**SLC7A11, Cystine/glutamate transporter in Homo sapiens (entries 1 to 162 of 325)**

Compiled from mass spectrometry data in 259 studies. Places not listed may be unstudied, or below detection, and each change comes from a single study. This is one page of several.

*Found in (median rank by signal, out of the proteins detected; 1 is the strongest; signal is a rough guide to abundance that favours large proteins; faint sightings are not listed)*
  A549-ACE2 cells (Homo sapiens with Severe acute respiratory syndrome-related coronavirus) — no. 450 of 5700 (1 study)
  sputum — no. 430 of 2600 (1 study)
  Calu-3 cells — no. 1300 of 7400 (1 study)
  glioma stem cells — no. 1400 of 7000 (1 study)
  patient-derived tumoroids — no. 1400 of 6600 (1 study)
  H4 neuroglioma cells — no. 1000 of 3500 (1 study)
  A549-ACE2 cells — no. 1400 of 6000 (2 studies, 490 to 2300)
  A549-ACE2 cells (Homo sapiens with Severe acute respiratory syndrome coronavirus 2) — no. 1400 of 6000 (2 studies, 490 to 2300)
  olfactory bulb — no. 1100 of 3300 (1 study)
  Calu-3 cells (Homo sapiens with Severe acute respiratory syndrome coronavirus 2) — no. 1500 of 5700 (2 studies, 1100 to 1900)
  perirhinal cortex — no. 1500 of 4900 (1 study)
  BJ-5ta cells — no. 1800 of 6400 (1 study)
  CA1 region of hippocampus — no. 1800 of 5300 (1 study)
  A549 cells (Homo sapiens with Human adenovirus C serotype 5) — no. 1800 of 5600 (1 study)
  hippocampus — no. 1900 of 5300 (1 study)
  Ishikawa cells — no. 1900 of 5400 (2 studies, 1800 to 1900)
  LPS141 cells — no. 2300 of 8200 (1 study)
  entorhinal cortex — no. 1800 of 4800 (1 study)
  A549 cells (Homo sapiens with Simian adenovirus Y25 with Severe acute respiratory syndrome coronavirus 2) — no. 2400 of 6400 (1 study)
  H4 cells — no. 2200 of 5100 (1 study)
  A673 cells — no. 2300 of 5900 (2 studies, 2200 to 2500)
  A549 cells (Homo sapiens with Influenza A virus) — no. 2500 of 6600 (2 studies, 1900 to 3100)
  glioblastoma stem cells — no. 1500 of 2500 (1 study)
  SKOV3-IP1 cells — no. 2500 of 6300 (1 study)
  HT-29 cells — no. 2400 of 5600 (2 studies, 1900 to 3000)
  A549 cells — no. 2800 of 6900 (19 studies, middle half 2200 to 3800)
  H441 cells — no. 2400 of 5300 (2 studies, 780 to 4100)
  glioblastoma primary cells — no. 1900 of 3200 (1 study)
  meninges — no. 1700 of 2400 (1 study)
  coronary artery endothelial cells — no. 2400 of 4800 (1 study)
  cerebellum — no. 2100 of 3700 (1 study)
  blastocyst — no. 2600 of 5800 (1 study)
  KM12L4a cells — no. 2700 of 5600 (1 study)
  giant cell tumor of bone cells — no. 3000 of 7000 (1 study)
  temporal cortex — no. 2600 of 5300 (1 study)
  MDA-MB-231 cells — no. 2800 of 5700 (9 studies, middle half 1500 to 4000)
  prostate cancer cells — no. 3300 of 8400 (2 studies, 2100 to 4600)
  MRC-5 cells (Homo sapiens with Simian adenovirus Y25 with Severe acute respiratory syndrome coronavirus 2) — no. 2800 of 5900 (1 study)
  Caki-2 cells — no. 2100 of 3300 (1 study)
  SK-OV-3 cells — no. 2600 of 4800 (1 study)
  A431 cells — no. 3300 of 8000 (2 studies, 2500 to 4100)
  HUVEC — no. 3300 of 7900 (2 studies, 1700 to 5000)
  keratinocytes — no. 2600 of 4900 (1 study)
  Hs 578T cells — no. 2900 of 5800 (1 study)
  NCI-H292 cells — no. 3000 of 6000 (1 study)
  N/TERT-1 keratinocytes — no. 3200 of 6900 (1 study)
  monocyte-derived macrophages — no. 2700 of 5000 (2 studies, 2000 to 3500)
  1BR3-hTERT cells — no. 3300 of 7400 (1 study)
  HT-1080 cells — no. 3600 of 8500 (2 studies, 2800 to 4400)
  HSMM-C3 cells — no. 2500 of 4100 (1 study)
  BLM cells — no. 3400 of 7700 (1 study)
  urothelial tumor cells — no. 2400 of 3700 (1 study)
  MV4-11 cells — no. 3600 of 8400 (2 studies, 2500 to 4700)
  endothelial cells — no. 2600 of 4300 (1 study)
  brain — no. 2900 of 5500 (2 studies, 1800 to 4100)
  PSN1 cells — no. 3800 of 8900 (1 study)
  EBC-1 cells — no. 3400 of 7100 (1 study)
  A549 cells (Homo sapiens with Influenza B virus) — no. 2900 of 5300 (1 study)
  MRC-5 cells — no. 3100 of 5900 (1 study)
  NCI-H2030 cells — no. 3200 of 6200 (1 study)
  SUM159PT cells — no. 3300 of 6400 (2 studies, 2600 to 3900)
  Caco-2 cells (Homo sapiens with Severe acute respiratory syndrome coronavirus 2) — no. 3500 of 7400 (1 study)
  LNCaP cells — no. 3300 of 6400 (4 studies, 2000 to 4000)
  THP-1 cells — no. 3300 of 6200 (1 study)
  IMR-90 cells — no. 3600 of 7500 (1 study)
  Caco-2 cells — no. 3600 of 7400 (1 study)
  HEK293T cells — no. 3800 of 7800 (3 studies, 2000 to 3800)
  SU.86.86 cells — no. 3800 of 7900 (1 study)
  glioblastoma cells — no. 4000 of 8700 (2 studies, 3900 to 4000)
  SW1463 cells — no. 4100 of 8600 (1 study)
  OV231 cells — no. 3800 of 7200 (1 study)
  cerebral cortex — no. 3400 of 5600 (3 studies, 1700 to 3400)
  PC-3 cells — no. 4300 of 9000 (1 study)
  HCCLM3 cells — no. 3500 of 5800 (1 study)
  HCT116 cells — no. 3900 of 7200 (9 studies, middle half 3700 to 4300)
  white matter — no. 3800 of 6900 (1 study)
  SaOS-2 cells — no. 3900 of 7000 (1 study)
  OV81.2 cells — no. 3900 of 7200 (1 study)
  U251 cells — no. 3400 of 5400 (3 studies, 2100 to 3900)
  SW620 cells — no. 4200 of 7900 (1 study)
  LS180 cells — no. 4900 of 11000 (1 study)
  A549-hACE2 cells (Homo sapiens with Severe acute respiratory syndrome coronavirus 2) — no. 3900 of 6700 (1 study)
  293T cells (Homo sapiens with Severe acute respiratory syndrome coronavirus 2) — no. 4100 of 7600 (1 study)
  Huh7 cells (Homo sapiens with Severe acute respiratory syndrome coronavirus 2) — no. 4200 of 7600 (1 study)
  A549-hACE2 cells — no. 3900 of 6700 (1 study)
  ERα-CALUX cells — no. 3300 of 4700 (1 study)
  Huh7 cells (Homo sapiens with SARS coronavirus) — no. 3900 of 6500 (1 study)
  embryonic stem cells — no. 4600 of 9000 (1 study)
  293T cells — no. 4200 of 7600 (1 study)
  iPSC-derived astrocytes (Homo sapiens with JC polyomavirus) — no. 4300 of 7600 (1 study)
  hTERT RPE-1 cells — no. 4300 of 7800 (2 studies, 4200 to 4400)
  Huh7 cells — no. 4300 of 7600 (5 studies, 2700 to 6800)
  umbilical vein endothelial cells — no. 4000 of 6500 (1 study)
  NCI-H660 cells — no. 4800 of 9500 (1 study)
  K562 cells — no. 4300 of 7700 (3 studies, 3800 to 5600)
  SK-MEL-2 cells — no. 4400 of 8000 (1 study)
  induced pluripotent stem cells — no. 4900 of 9600 (3 studies, 3800 to 4900)
  MIA PaCa-2 cells — no. 4400 of 7700 (2 studies, 3600 to 5100)
  MDA-MB-231-LM2 cells — no. 3700 of 5600 (1 study)
  WM239A cells — no. 4200 of 7200 (1 study)
  prefrontal cortex — no. 4600 of 8500 (1 study)
  A375 cells — no. 4200 of 6900 (4 studies, 3600 to 4800)
  HepG2 cells — no. 4600 of 8000 (8 studies, middle half 4100 to 5100)
  DU145 cells — no. 4000 of 6000 (1 study)
  HAP1 cells — no. 4400 of 7100 (5 studies, 2600 to 5700)
  astrocytes (Homo sapiens with Severe acute respiratory syndrome coronavirus 2) — no. 3900 of 5600 (1 study)
  MCF10A cells — no. 3900 of 5600 (1 study)
  embryoid bodies — no. 5100 of 9500 (1 study)
  HEK293 cells — no. 4900 of 8600 (4 studies, 4000 to 5400)
  LNCaP AI cells — no. 4300 of 6700 (1 study)
  HMC3 cells — no. 4800 of 8200 (1 study)
  U2OS cells — no. 4600 of 7500 (2 studies, 4500 to 4700)
  KM12 cells — no. 4400 of 6700 (1 study)
  RKO cells — no. 4600 of 7300 (1 study)
  cancer-associated fibroblasts — no. 4300 of 6400 (1 study)
  SNU-C5 cells — no. 4900 of 8000 (1 study)
  BT-20 cells — no. 4900 of 8100 (1 study)
  SNU-C5 cells (Homo sapiens with Escherichia coli) — no. 5300 of 9100 (1 study)
  melanoma cells — no. 4700 of 7400 (1 study)
  gastric cancer cell lines — no. 4800 of 7500 (1 study)
  hepatic stellate cells — no. 4500 of 6400 (1 study)
  brain endothelial cells — no. 5200 of 8500 (1 study)
  head and neck squamous cell carcinoma tumor — no. 5400 of 9200 (1 study)
  SK-MEL-147 cells — no. 5100 of 8000 (1 study)
  placenta barrier model — no. 4800 of 7000 (1 study)
  aortic endothelial cells — no. 5300 of 8600 (1 study)
  bone marrow mesenchymal stem cells — no. 4800 of 7100 (1 study)
  MCF7 cells — no. 5300 of 8200 (2 studies, 5200 to 5300)
  SW480 cells — no. 5200 of 7900 (1 study)
  osteosarcoma cells — no. 4900 of 7100 (1 study)
  Jurkat cells — no. 5100 of 7500 (1 study)
  foreskin fibroblasts — no. 5600 of 9000 (1 study)
  T-REx-293 cells — no. 5700 of 8900 (1 study)
  fibroblasts — no. 5300 of 7600 (1 study)
  SK-MEL-28 cells — no. 6400 of 11000 (1 study)
  1321N1 cells — no. 6500 of 11000 (1 study)
  kidney tubular epithelial cells — no. 6200 of 9200 (1 study)
  D283 Med cells — no. 6400 of 9600 (1 study)

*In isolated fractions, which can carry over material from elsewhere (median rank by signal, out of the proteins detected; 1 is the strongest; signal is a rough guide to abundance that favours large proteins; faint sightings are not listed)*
  pancreatic stellate cells, cell surface — no. 150 of 1800 (1 study)
  ARH-77 cells, cell surface — no. 200 of 2500 (1 study)
  BxPC-3 cells, extracellular vesicles — no. 130 of 650 (1 study)
  BxPC-3 cells, extracellular vesicles (Homo sapiens with Rattus norvegicus) — no. 160 of 960 (1 study)
  HEK293T cells, lysosomes — no. 270 of 2600 (1 study)
  MIA PaCa-2 cells, cell surface — no. 200 of 1300 (1 study)
  lung adenocarcinoma cell lines, membranes — no. 340 of 2200 (1 study)
  myeloma cell lines, cell surface — no. 220 of 850 (1 study)
  SEM cells, cell surface — no. 390 of 2400 (1 study)
  SUP-B15 cells, cell surface — no. 470 of 2300 (1 study)
  RPMI 8226 cells, cell surface — no. 610 of 2900 (2 studies, 520 to 700)
  T128 cells, cell surface — no. 660 of 2800 (1 study)
  AMO-1 cells, cell surface — no. 790 of 3400 (1 study)
  TOM-1 cells, cell surface — no. 680 of 2300 (1 study)

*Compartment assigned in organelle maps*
  plasma membrane — MRC-5 cells, fibroblasts, U2OS cells, HCC827 cells, NCI-H322 cells, U251 cells

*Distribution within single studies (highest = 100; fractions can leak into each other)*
  esophagus cancer cell lines 100, pleura cancer cell lines 92, lung cancer cell lines 88, kidney cancer cell lines 79, down to haematopoietic and lymphoid cancer cell lines 22
  HCC38 cells 100, BT-20 cells 89, HCC1419 cells 35, HCC1143 cells 32, down to T47D cells 21
  SEM cells cell surface 100, SUP-B15 cells cell surface 56, TOM-1 cells cell surface 41, REH cells cell surface 22, down to KOPN-8 cells cell surface 3
  SUP-B15 cells 100, KARPAS-45 cells 65, BE-13 cells 59, MOLT-4 cells 55, down to P12-ICHIKAWA cells 9
  fractions of trophectoderm stem cells: extracellular vesicles 100
  LPS141 cells 100, NCI-H2030 cells 51, BLM cells 50, K562 cells 37, down to Jurkat cells 19
  GIN8 cells membranes 100, GIN28 cells membranes 60, astrocytes membranes 56
  NOMO-1 cells 100, K562 cells 62, MOLM-16 cells 38
  fractions of MDA-MB-231 cells: large extracellular vesicles 100, motile vesicles 89, blebbisomes 83, small extracellular vesicles 42